Probable short-chain dehydrogenase (PA2554), Pseudomonas aeruginosa

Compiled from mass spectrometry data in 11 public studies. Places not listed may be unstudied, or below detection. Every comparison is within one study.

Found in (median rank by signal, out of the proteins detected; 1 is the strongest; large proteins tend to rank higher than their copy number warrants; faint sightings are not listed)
cultured cells: rank 530 of 2800 (9 studies, middle half 300 to 980)
cultured cells (Pseudomonas aeruginosa with Pseudomonas phage phiKZ): rank 1300 of 3000 (2 studies, 1200 to 1400)
cultured cells (Pseudomonas aeruginosa with Pseudomonas phage WCHPA-P1): rank 2100 of 3400 (1 study)

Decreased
carbenicillin (4 h) vs untreated 4 h control — Pseudomonas aeruginosa clinical isolate LESB58 grown in cation-adjusted Mueller-Hinton broth — 2× (n=4)